**Putative Antibiotic biosynthesis monooxygenase (PA14_18180), Pseudomonas aeruginosa**

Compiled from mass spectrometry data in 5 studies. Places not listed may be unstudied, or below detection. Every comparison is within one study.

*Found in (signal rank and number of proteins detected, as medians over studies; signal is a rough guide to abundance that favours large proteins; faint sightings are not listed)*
* pellicle biofilm — no. 570 of 1800 (1 study)
* cultured cells — no. 1200 of 2200 (5 studies, 570 to 2400)

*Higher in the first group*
* Pseudomonas aeruginosa UCBPP-PA14 cells in MOPS minimal medium | nutrient-replete growth vs 48 h nitrogen starvation | 1.6× (n=4)